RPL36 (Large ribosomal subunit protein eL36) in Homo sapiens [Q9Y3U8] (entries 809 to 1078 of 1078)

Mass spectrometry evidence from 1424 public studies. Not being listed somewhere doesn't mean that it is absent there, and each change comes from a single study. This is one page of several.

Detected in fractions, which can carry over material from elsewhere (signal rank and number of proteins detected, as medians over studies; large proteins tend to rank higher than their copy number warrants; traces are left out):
HEK293F cells, microsomes; rank 89 of 3500 (1 study)
iPSC-derived cardiac fibroblast matrix, decellularized extracellular matrix; rank 120 of 5700 (1 study)
U2OS cells, microtubule-enriched residue; rank 83 of 2800 (1 study)
BEAS-2B cells, nucleus; rank 100 of 3600 (1 study)
SK-OV-3 cells, extracellular vesicles; rank 64 of 1200 (1 study)
HL-60 cells, nucleus; rank 94 of 1900 (1 study)
AC16 cells, extracellular vesicles; rank 99 of 2000 (1 study)
frontal cortex, sarkosyl-insoluble fraction; rank 100 of 2100 (1 study)
rhabdomyosarcoma cells, membranes; rank 150 of 4500 (1 study)
MDA-MB-231 cells, cytosol; rank 150 of 4200 (1 study)
NBL-S cells, plasma membrane; rank 180 of 4800 (1 study)
U-87 MG cells, histones; rank 50 of 320 (1 study)
HEK293 cells, polysome fractions 11-20; rank 140 of 2300 (1 study)
IMR-5 cells, plasma membrane; rank 200 of 4500 (1 study)
Expi293F cells, ribosomes; rank 59 of 410 (1 study)
HEK293F cells, sucrose cushion pellet; rank 130 of 2000 (1 study)
HEK293F cells, cytoplasm; rank 220 of 5700 (1 study)
BLaER1 cells, chromatin; rank 210 of 4800 (1 study)
HEK293T cells, microsomes; rank 240 of 6400 (1 study)
NB-EBC1 cells, plasma membrane; rank 220 of 5000 (1 study)
myoblasts, membranes; rank 180 of 3000 (1 study)
HEK293T cells, SDS-insoluble fraction; rank 56 of 280 (1 study)
coronary artery endothelial cells, nucleus; rank 120 of 1200 (1 study)
MRC-5 cells, membranes; rank 180 of 2800 (1 study)
HEK293 cells, mitochondria; rank 250 of 5200 (4 studies, 55 to 1000)
SH-SY5Y cells, plasma membrane; rank 240 of 4600 (1 study)
fibroblasts, ribosomes; rank 73 of 400 (1 study)
endothelial cells, extracellular vesicles; rank 120 of 1100 (1 study)
A549 cells, nucleus; rank 140 of 1500 (1 study)
16HBE14o- cells, microvesicles (Homo sapiens with Mycobacteroides abscessus); rank 250 of 4500 (1 study)
H1299 cells, nuclear inclusions; rank 220 of 3300 (1 study)
HEK293 cells, polysome fractions 9-10; rank 220 of 2900 (1 study)
HEK293 cells, Sarkosyl-soluble fraction; rank 240 of 3300 (1 study)
U2OS cells, mitochondria-enriched membranes; rank 260 of 3900 (1 study)
HEK293 cells, extracellular vesicles; rank 120 of 770 (1 study)
16HBE14o- cells, microvesicles; rank 280 of 3800 (1 study)
neuroblastoma tumoroids, culture medium; rank 170 of 1200 (1 study)
NCCIT cells, membranes; rank 280 of 3400 (1 study)
HEK293 cells, nucleoplasm; rank 300 of 3700 (2 studies, 280 to 330)
HCT116 cells, nucleoli; rank 170 of 970 (1 study)
HEK293T cells, extracellular vesicles; rank 270 of 2300 (4 studies, 240 to 390)
glioblastoma cells, mitochondria-associated membranes; rank 480 of 7500 (1 study)
trophectoderm stem cells, nanovesicles; rank 250 of 2100 (1 study)
vascular smooth muscle cells, extracellular vesicles; rank 350 of 3900 (1 study)
cardiac progenitor cells, extracellular vesicles; rank 170 of 880 (1 study)
HEK293F cells, nucleus; rank 410 of 5100 (1 study)
RL95-2 cells, extracellular vesicles; rank 220 of 1400 (1 study)
lung adenocarcinoma cell lines, membranes; rank 280 of 2200 (1 study)
ARPE-19 cells, early endosomes; rank 300 of 2600 (1 study)
substantia nigra, neuromelanin granules; rank 260 of 1800 (1 study)
foreskin fibroblasts, cytoplasm; rank 470 of 5900 (1 study)
brain microvascular endothelial cells, extracellular vesicles; rank 240 of 1500 (1 study)
HCT116 cells, cytoplasm; rank 360 of 3200 (1 study)
umbilical vein endothelial cells, mitochondria; rank 340 of 2900 (1 study)
foreskin fibroblasts, nucleus; rank 430 of 4500 (1 study)
Huh7 cells, cytoplasm; rank 490 of 5700 (1 study)
cingulate gyrus, sarkosyl-insoluble fraction; rank 210 of 1100 (1 study)
HCT116 cells, nucleus; rank 390 of 3500 (3 studies, 310 to 580)
ARPE-19 cells, late endosomes; rank 330 of 2400 (1 study)
prostate cancer cells, culture medium; rank 400 of 3600 (2 studies, 96 to 710)
PLB-985 cells, extracellular vesicles (Homo sapiens with Aspergillus fumigatus); rank 260 of 1500 (1 study)
induced pluripotent stem cells, mitochondria-enriched membranes; rank 400 of 3300 (1 study)
PLB-985 cells, extracellular vesicles; rank 280 of 1400 (1 study)
16HBE14o- cells, extracellular vesicles; rank 210 of 830 (1 study)
MCF7 cells, cytosol; rank 210 of 810 (1 study)
NLF cells, plasma membrane; rank 490 of 4300 (1 study)
neuroblastoma xenograft, plasma membrane; rank 490 of 4300 (1 study)
fibroblasts, mitochondria-enriched membranes; rank 420 of 3100 (1 study)
MOLM-14 cells, extracellular vesicles; rank 420 of 2800 (1 study)
AGS cells, extracellular vesicles; rank 300 of 1400 (1 study)
HCT116 cells, membranes; rank 490 of 3800 (1 study)
U2OS cells, SDS-insoluble fraction; rank 250 of 1000 (1 study)
iPSC-derived astrocytes, extracellular vesicles (Homo sapiens with JC polyomavirus); rank 490 of 3600 (1 study)
kidney organoids, cellular fraction; rank 540 of 4100 (1 study)
MIA PaCa-2 cells, membranes; rank 400 of 2300 (1 study)
KBM-7 cells, chromatin; rank 480 of 3200 (1 study)
liver, microsomes; rank 530 of 3800 (1 study)
umbilical vein endothelial cells, mitochondria (Homo sapiens with Acinetobacter baumannii); rank 440 of 2600 (1 study)
HEK293 cells, chromatin; rank 580 of 4500 (1 study)
apoptotic bodies, extracellular vesicles; rank 420 of 2200 (1 study)
K562 cells, mitochondria soluble fraction; rank 410 of 2200 (1 study)
myeloma plasma cells, cell surface; rank 400 of 2000 (1 study)
MDA-MB-231 cells, extracellular vesicles; rank 390 of 1900 (1 study)
brain microvascular endothelial cells, extracellular vesicles (Homo sapiens with Escherichia coli); rank 310 of 1200 (1 study)
K562 cells, mitochondria insoluble fraction; rank 460 of 2700 (1 study)
fetal cortex cerebroids, soluble ECM fraction; rank 480 of 2800 (1 study)
PNT2 cells, membranes; rank 510 of 3000 (1 study)
kidney organoids, extracellular matrix; rank 560 of 3500 (1 study)
NCI-H358 tumoroids, extracellular matrix extract; rank 470 of 2500 (1 study)
fibroblasts, organelles (Homo sapiens with Murine respirovirus); rank 800 of 6700 (1 study)
U2OS cells, nucleus; rank 470 of 2300 (2 studies, 190 to 760)
Jurkat cells, extracellular vesicles; rank 390 of 1600 (1 study)
HEK293T cells, mitochondria; rank 520 of 2800 (1 study)
KE-37 cells, centrosomes; rank 550 of 3000 (1 study)
fibroblasts, organelles; rank 820 of 6700 (1 study)
T128 cells, cell surface; rank 540 of 2800 (1 study)
HD-MB03 cells, nucleus; rank 480 of 2200 (1 study)
MCF10A cells, extracellular vesicles; rank 470 of 2100 (1 study)
A549 cells, early endosomes (Homo sapiens with Influenza A virus); rank 900 of 7400 (1 study)
HT-29 cells, extracellular vesicles; rank 510 of 2300 (1 study)
PANC-1 cells, cell surface; rank 410 of 1400 (1 study)
BV-173 cells, cell surface; rank 540 of 2500 (1 study)
LoVo cells, extracellular vesicles; rank 480 of 2000 (1 study)
breast fibroblasts, extracellular vesicles; rank 470 of 1900 (1 study)
HEK293F cells, cytosol; rank 590 of 2900 (1 study)
HEK293 cells, cytosol; rank 660 of 3500 (1 study)
SW480 cells, culture medium; rank 820 of 5100 (1 study)
LAPC-4 cells, extracellular vesicles; rank 880 of 5600 (1 study)
U2OS cells, chromatin; rank 770 of 4400 (2 studies, 280 to 1300)
Huh7 cells, nucleus; rank 760 of 4200 (1 study)
KG-1a cells, SMA-resistant membranes; rank 610 of 2700 (1 study)
pancreatic stellate cells, cell surface; rank 520 of 1800 (1 study)
trophectoderm stem cells, extracellular vesicles; rank 590 of 2300 (1 study)
HCT116 cells, mitochondria; rank 650 of 2700 (1 study)
SEM cells, cell surface; rank 610 of 2400 (1 study)
U937 cells, culture medium; rank 600 of 2100 (1 study)
HAP1 cells, nucleus; rank 650 of 2400 (1 study)
liver, low-speed pellet; rank 810 of 3600 (1 study)
SK-BR-3 cells, membranes; rank 700 of 2500 (1 study)
HEK293T cells, FUS droplets; rank 700 of 2400 (1 study)
iPSC-derived astrocytes, extracellular vesicles; rank 860 of 3600 (1 study)
RS4;11 cells, cell surface; rank 740 of 2600 (1 study)
L363 cells, cell surface; rank 820 of 3000 (1 study)
metastatic melanoma tissue, extracellular vesicles; rank 1200 of 6000 (1 study)
EBV B lymphoblastoid cells, cell surface; rank 810 of 2700 (1 study)
A549 cells, late endosomes (Homo sapiens with Influenza A virus); rank 1300 of 7200 (1 study)
HEK293 cells, soluble fraction; rank 1100 of 4300 (1 study)
fibroblasts, nucleus (Homo sapiens with Murine respirovirus); rank 1600 of 6600 (1 study)
fibroblasts, nucleus; rank 1700 of 6600 (1 study)
cerebral cortex, microvessels; rank 1600 of 6100 (1 study)

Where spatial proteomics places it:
ribosome; Flp-In 293 cells, U2OS cells, THP-1 cells, iNeurons, CFBE41o- cells

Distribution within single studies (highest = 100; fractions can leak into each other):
induced pluripotent stem cells 100, neural progenitor cells 52, cortical neurons 34
hepatocytes 100, hepatic stellate cells 90, liver sinusoidal endothelial cells 65, Kupffer cells 40
SIG-M5 cells 100, SD-1 cells 98, HEL92.1.7 cells 90, Kasumi-1 cells 86, down to HL-60 cells 38
SU.86.86 cells 100, KYSE-270 cells 67, COR-L24 cells 26, TT cells 23
adipocytes 100, stromal vascular fraction 62, white adipose tissue 42
pancreatic stellate cells 100, PANC-1 and stellate cell co-culture 8, PANC-1 cells 6
pancreatic stellate cells 100, PANC-1 cells 34, PANC-1 and stellate cell co-culture 23
fractions of HEK293T cells: microsomes 100, REEP5-positive ER membrane vesicles 16, whole 14
fractions of HEK293T cells: microsomes 100, SEC61b-positive ER membrane vesicles 22, whole 18
fractions of MDA-MB-231 cells: blebbisomes 100, large extracellular vesicles 77, small extracellular vesicles 65, motile vesicles 37

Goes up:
PeS-9 (4 µM, 48 h) vs DMSO vehicle — human 22Rv1 prostate cancer cells — 1.5× (n=3)
EBV infection (2 days) vs uninfected — primary B cells isolated from human peripheral blood and cultured — 1.4× (n=3)
EBV infection (4 days) vs uninfected — primary B cells isolated from human peripheral blood and cultured — 1.8× (n=3)
EBV infection (7 days) vs uninfected — primary B cells isolated from human peripheral blood and cultured — 1.8× (n=3)
EBV infection (14 days) vs uninfected — primary B cells isolated from human peripheral blood and cultured — 1.6× (n=3)
EBV infection (28 days) vs uninfected — primary B cells isolated from human peripheral blood and cultured — 1.4× (n=3)
lavender essential oil (30 ug/ml, 48 h) vs DMSO — human BeWo b30 placental choriocarcinoma cells — 3.4× (n=4)
triple-negative breast tumor vs matched adjacent non-tumor tissue — surgically resected breast tissue from patients with triple-negative breast cancer — 1.9× (n=9)
TNFa-mix vs untreated — human Caco-2 cells — 1.8× (n=6)
colon tumour vs non-tumour mucosa — extracellular vesicles isolated from the interstitium of human colon tissue — 2.6× (n=10)
colorectal cancer tumor vs adjacent normal tissue — colon tissue from colorectal cancer patients — 1.6× (n=45)
passage 9 of conversion vs primed hESCs — acid-extracted nuclear proteins from human H9 embryonic stem cells — 1.6× (n=4)
50 µM mitragynine (24 h) vs DMSO vehicle — human HT-29 colorectal adenocarcinoma cells — 2× (n=5)
iPSC 201B7 vs parental dermal fibroblasts — human induced pluripotent stem cells 201B7 vs human dermal fibroblasts HDF1388 in culture — 4.4× (n=3)
aneurysm tissue without thrombus vs control aorta — infrarenal abdominal aorta tissue from human adults — 2× (n=5)
JC polyomavirus infection (day 14) vs mock infection — small extracellular vesicles from the supernatant of human iPSC-derived astrocytes — 2.2× (n=4)
JC polyomavirus infection (day 21) vs mock infection — small extracellular vesicles from the supernatant of human iPSC-derived astrocytes — 2.3× (n=4)
idiopathic pulmonary fibrosis vs control — lung tissue biopsies from adult patients — 3× (n=11)
CL1-5 cell line vs CL1-0 cell line — membrane proteins from human lung adenocarcinoma cell lines — 2× (n=3)
M1 macrophages vs monocytes — monocyte-derived myeloid cells from healthy human blood donors vs monocytes from healthy human blood donors — 1.9× (n=3)
stimulation (anti-CD3/CD28, IL-12, IL-18, 18 h) vs IL-2 only — IL-2 expanded human MAIT cells isolated from blood and cultured — 1.5× (n=4)
formalin-fixed paraffin-embedded vs fresh frozen preservation — WHO grade I meningioma tumour tissue from patients — 1.8× (n=8)
SHP099 vs DMSO — conditioned medium of human pancreatic stellate cells — 2.6× (n=3)
crenolanib vs PDGFB — conditioned medium of human pancreatic stellate cells — 1.6× (n=3)
48 h after enzymatic dissociation vs undissociated monolayer — human induced pluripotent stem cell-derived retinal pigment epithelium monolayers — 1.5× (n=3)
lytic reactivation vs latent, both UV-crosslinked — XRNAX interphase extracts from KSHV-infected human TREx-BCBL1-RTA cells — 4.5× (n=2)
H2O2 (20 min) vs untreated — chromatin fraction of human U2OS cells — 2.4× (n=4)
reconditioning with whole blood vs decellularized — tissue-engineered human veins — 3.5× (n=15)

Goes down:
actinomycin D + nutlin-3a vs untreated — human A549 lung carcinoma cells (lysate) — 1.8× (n=3)
24 h after induction vs uninduced, both DMSO vehicle — chromatin fraction of human BLaER1 cells — 1.5× (n=3)
prototypic OROV BeAn infection vs mock — brain organoids derived from human induced pluripotent stem cells — 3.1× (n=3)
novel reassortant OROV infection vs mock — brain organoids derived from human induced pluripotent stem cells — 2.4× (n=3)
tazemetostat vs DMSO, wild-type HIV-1 infection — human CD4+ T cells infected in vitro with wild-type HIV-1 — 1.6× (n=6)
TWS119 (7 µmol/L) vs DMSO — chronically stimulated human primary CD8+ T cells expanded in culture — 7.7× (n=3)
day 43 vs day 0 of differentiation — human cerebral organoids derived from stem cells — 1.7× (n=4)
day 70 vs day 0 of differentiation — human cerebral organoids derived from stem cells — 2× (n=4)
day 120 vs day 0 of differentiation — human cerebral organoids derived from stem cells — 2× (n=4)
FBL knockdown vs scrambled control, 96 h — cultured human cells — 1.4× (n=3)
14 days of differentiation (PBS) vs undifferentiated — human neural stem cells differentiated in culture for 14 days vs human neural stem cells in culture — 2× (n=3)
30 days of differentiation vs undifferentiated stem cells — human neocortex-derived neuroepithelial stem cell cultures — 1.6× (n=3)
90 days of differentiation vs undifferentiated stem cells — human neocortex-derived neuroepithelial stem cell cultures — 1.6× (n=3)
120 days of differentiation vs undifferentiated stem cells — human neocortex-derived neuroepithelial stem cell cultures — 1.7× (n=2)
embryoid body differentiation vs undifferentiated stem cells — embryoid bodies differentiated from human HS980 embryonic stem cells vs human HS980 embryonic stem cells — 1.3× (n=3)
polychromatophilic stage vs late basophilic stage — FACS-sorted erythroid cells from in vitro differentiation of human CD34+ hematopoietic stem and progenitor cells — 1.7× (n=4)
neoplastic parenchyma vs histologically healthy acinar parenchyma — microdissected parenchymal regions of pancreas from pancreatic ductal adenocarcinoma patients — 2.9× (n=9)
CSC-enriched spheroids in serum-free 3D culture vs adherent parental cells in serum-containing medium — human HCT116 colorectal cancer cells — 2.4× (n=3)
heat shock vs control — crude chromatin fraction of human HEK293 cells — 2× (n=3)
SARS-CoV infection (24 h) vs mock — human Huh7 hepatoma cells — 1.4× (n=3)
SARS-CoV infection (48 h) vs mock — human Huh7 hepatoma cells — 1.5× (n=3)
day 7 vs day 0 of differentiation — human imBMEP-A immortalized bone marrow erythroid progenitor cells — 1.9× (n=8)
Ngn2-induced neurons (18 days) vs hiPSCs — human hiPSC-derived Ngn2-induced neurons vs human hiPSCs — 3× (n=2)
day 2 vs day 0 of neuronal differentiation — H9 human embryonic stem cells differentiating into induced neurons by NGN2 induction — 1.6× (n=2)
day 4 vs day 0 of neuronal differentiation — H9 human embryonic stem cells differentiating into induced neurons by NGN2 induction — 2× (n=2)
day 6 vs day 0 of neuronal differentiation — H9 human embryonic stem cells differentiating into induced neurons by NGN2 induction — 2.2× (n=2)
day 8 vs day 0 of neuronal differentiation — H9 human embryonic stem cells differentiating into induced neurons by NGN2 induction — 2.5× (n=2); this study has 2 more such comparisons
9 days of differentiation vs undifferentiated iPSCs — human iPSC-derived NGN2-induced glial-free excitatory neurons (igNeurons) differentiated from iPSCs — 3.8× (n=3)
day 40 neurons vs undifferentiated iPSCs — human iPSC-derived NGN2-induced glial-free excitatory neurons (igNeurons) differentiated from iPSCs — 5.9× (n=3)
day 7 of neuronal induction vs undifferentiated iPSCs — human iPSC-derived cells carrying doxycycline-inducible NGN2, cultured feeder-free — 1.8× (n=3)
day 14 of neuronal induction vs undifferentiated iPSCs — human iPSC-derived cells carrying doxycycline-inducible NGN2, cultured feeder-free — 1.8× (n=3)
day 7 of neuronal differentiation vs undifferentiated iPSCs — human KOLF2.1J iPSCs differentiated into neurons in culture — 2.1× (n=5)
day 21 of neuronal differentiation vs undifferentiated iPSCs — human KOLF2.1J iPSCs differentiated into neurons in culture — 1.8× (n=5)
day 28 of neuronal differentiation vs undifferentiated iPSCs — human KOLF2.1J iPSCs differentiated into neurons in culture — 1.8× (n=5)
HSV-1 (MOI 0.1, 5 days) vs mock infection — human iPSC-derived (KOLF2.1J) neurons differentiated for 21 days — 1.7× (n=3)
HSV-1 (MOI 1, 5 days) vs mock infection — human iPSC-derived (KOLF2.1J) neurons differentiated for 21 days — 2.2× (n=3)
day 7 of differentiation vs day 0 iPSCs — human Ff-I01 iPSCs differentiated into hepatocyte-like cells in 2D culture — 2.4× (n=3)
day 9 of differentiation vs day 0 iPSCs — human Ff-I01 iPSCs differentiated into hepatocyte-like cells in 2D culture — 1.7× (n=3)
day 11 of differentiation vs day 0 iPSCs — human Ff-I01 iPSCs differentiated into hepatocyte-like cells in 2D culture — 1.7× (n=3)
day 13 of differentiation vs day 0 iPSCs — human Ff-I01 iPSCs differentiated into hepatocyte-like cells in 2D culture — 1.7× (n=3)
apical-out suspension culture vs Matrigel culture, both in differentiation medium for 6 days — human jejunal enteroids derived from adult stem cells — 5.3× (n=4)
100 nM CG-428 (2 h) vs DMSO — human KM-12 colorectal cancer cells — 1.6× (n=3)
differentiation day 1 (24 h) vs proliferating myoblasts (day -1) — immortalized human KM155C25 skeletal muscle satellite cells — 1.4× (n=3)
differentiation day 2 (48 h) vs proliferating myoblasts (day -1) — immortalized human KM155C25 skeletal muscle satellite cells — 1.4× (n=3)
differentiation day 3 (72 h) vs proliferating myoblasts (day -1) — immortalized human KM155C25 skeletal muscle satellite cells — 1.6× (n=3)
differentiation day 4 (96 h) vs proliferating myoblasts (day -1) — immortalized human KM155C25 skeletal muscle satellite cells — 1.7× (n=3)
day 15 of differentiation vs day 0, wild type — human LUHMES cells differentiated towards neurons in culture — 2.2× (n=3)
NEDD4 siRNA knockdown vs control siRNA — human MDA-MB-231 breast cancer cells — 1.3× (n=3)
palbociclib (7 days) vs DMSO, in serum-containing medium — human MDA-MB-231 breast cancer cells — 1.8× (n=2)
palbociclib (7 days) vs DMSO, serum-free medium for the last 24 h — human MDA-MB-231 breast cancer cells — 1.4× (n=3)
palbociclib (7 days) vs DMSO — serum-free culture medium of human MDA-MB-231 breast cancer cells — 1.6× (n=3)
100 nM crenolanib vs DMSO control — extracellular vesicles secreted by human MOLM-14 acute myeloid leukemia cells — 2.5× (n=3)
10 nM crenolanib plus 50 nM HPI-1 vs DMSO control — extracellular vesicles secreted by human MOLM-14 acute myeloid leukemia cells — 2.4× (n=3)
differentiation time point 10 vs time point 1 — human iPSC-derived patterned motor neurons — 2.8× (n=2)
neural progenitor cells vs pluripotent stem cells — neural progenitor cells differentiated from human induced pluripotent stem cells vs human induced pluripotent stem cells — 1.8× (n=6)
day 21 neural stem cells vs day 0 iPSCs — 3D neural stem cell spheroids derived from human SBAD2 iPSCs by neural induction vs human SBAD2 induced pluripotent stem cells — 2.7× (n=5)
CREB knockdown vs control — human neuroblastoma cells — 2.7× (n=3)
pancreatic ductal adenocarcinoma vs normal — formalin-fixed paraffin-embedded pancreas tissue from people — 2.7× (n=9)
500 nM brequinar (7 days) vs DMSO — human PaTu-8902 pancreatic cancer cells — 1.4× (n=3)
5 uM brequinar (7 days) vs DMSO — human PaTu-8902 pancreatic cancer cells — 1.8× (n=3)
5 uM brequinar (24 h) vs DMSO — human PaTu-8988T pancreatic cancer cells — 1.3× (n=3)
differentiated vs undifferentiated, wild type — human SH-SY5Y neuroblastoma cells — 1.5× (n=3)
retinoic acid in 10% FBS for 6 days vs undifferentiated — human SH-SY5Y neuroblastoma cells — 2× (n=3)
retinoic acid then retinoic acid plus TPA in 10% FBS for 6 days vs undifferentiated — human SH-SY5Y neuroblastoma cells — 2× (n=3)
retinoic acid in 3% FBS for 6 days vs undifferentiated — human SH-SY5Y neuroblastoma cells — 1.8× (n=3)
retinoic acid then retinoic acid plus TPA in 3% FBS for 6 days vs undifferentiated — human SH-SY5Y neuroblastoma cells — 1.7× (n=3)
abrocitinib 4 weeks vs before treatment, lesional skin — skin tape strips from adults with moderate-to-severe atopic dermatitis, abrocitinib arm — 1.9× (n=11)
500 nM decitabine vs untreated — human SKOV3-IP1 ovarian cancer cells — 2.5× (n=3)
hypoxia vs normoxia, both at pH 7.4 — human SW1222 colorectal cancer cells — 1.8× (n=3)
oxaliplatin vs untreated, both with OGT knockdown — human SW620 colorectal cancer cells — quantified only in siOGT (n=3)
Sertoli cell only syndrome vs obstructive azoospermia with normal spermatogenesis — formalin-fixed paraffin-embedded testis biopsies from men with azoospermia — 1.7× (n=9)
PMA-differentiated M0 macrophages vs undifferentiated THP-1 monocytes — PMA-differentiated human THP-1 macrophages vs human THP-1 cells — 1.6× (n=3)
TNF plus Smac mimetic plus IDN-6556 (7 h) vs untreated — culture supernatant of human U937 cells — 2.6× (n=4)
IDN-6556 added to TNF plus Smac mimetic (7 h) — culture supernatant of human U937 cells — 3.4× (n=4)
DON vs untreated — human U937 promonocytic cells — 1.5× (n=3)
DON plus prostratin vs untreated — human U937 promonocytic cells — 1.5× (n=3)
miR-141 overexpression vs scrambled control — human WPMY-1 prostate stromal cells — 2.1× (n=3)

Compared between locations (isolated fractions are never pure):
late vs early endosomes, infected without amphotericin B — Homo sapiens A549 cells — 1.5× lower (n=3)
primary adipocytes vs stromal vascular fraction — Homo sapiens — 1.6× higher (n=7)
P1 subpopulation vs unfractionated bulk sEVs — Homo sapiens cardiac progenitor cells extracellular vesicles — 4.5× lower (n=4)
nucleus vs cytosol, resting cells — Homo sapiens CD4+ T cells — 1.7× lower (n=3)
membrane/organelle fraction vs cytosol, resting cells — Homo sapiens CD4+ T cells — 1.8× lower (n=3)
nucleus vs cytoplasm in mock-infected cells — Homo sapiens cultured cells — 2× higher (n=4)
exomeres vs extracellular vesicle pellet, 2D culture — conditioned medium of human DiFi colorectal cancer cells — quantified only in EV pellet 2D (n=3)
supermeres vs extracellular vesicle pellet, 2D culture — conditioned medium of human DiFi colorectal cancer cells — quantified only in EV pellet 2D (n=3)
exomeres vs extracellular vesicle pellet, 3D culture — conditioned medium of human DiFi colorectal cancer cells — quantified only in EV pellet 3D (n=3)
supermeres vs extracellular vesicle pellet, 3D culture — conditioned medium of human DiFi colorectal cancer cells — quantified only in EV pellet 3D (n=3)
epithelium overlying fibroblastic foci vs IPF alveoli — laser-capture microdissected formalin-fixed lung tissue from humans — 1.8× higher (n=11)
fibroblastic foci vs IPF alveoli — laser-capture microdissected formalin-fixed lung tissue from humans — 2× lower (n=12)
nuclear vs cytoplasmic fraction, mock-infected — Homo sapiens foreskin fibroblasts — 1.5× higher (n=3)
microsomes vs cell lysate — human HEK293T cells expressing cleavable epitope-tagged REEP5 — 6.6× higher (n=3)
microsomes vs cell lysate — human HEK293T cells expressing cleavable epitope-tagged SEC61b — 5.4× higher (n=3)
low-density vs normal-density neutrophils, both from G-CSF-treated donors — Homo sapiens — 2.2× higher (n=6)
low-density vs normal-density neutrophils, both after surgery — Homo sapiens — 4.3× higher (n=4)
MoVes vs small EVs — extracellular vesicles from human MDA-MB-231 breast cancer cells — 1.7× lower (n=3)
nucleus vs cytosol — human neural stem cells — 1.6× lower (n=4)
islets vs exocrine tissue, non-pregnant — Homo sapiens — 2.6× lower (n=6)
large EVs vs small EVs, both from non-demented controls — Homo sapiens prefrontal cortex — quantified only in control small EVs (n=3, technical repeats)
small extracellular vesicles vs cell lysate — human SW480 colorectal cancer cells — 5.3× lower (n=3)
large extracellular vesicles vs cell lysate — human SW480 colorectal cancer cells — 4.8× lower (n=3)
large extracellular vesicles vs cell lysate — human SW620 colorectal cancer cells — 9.2× lower (n=3)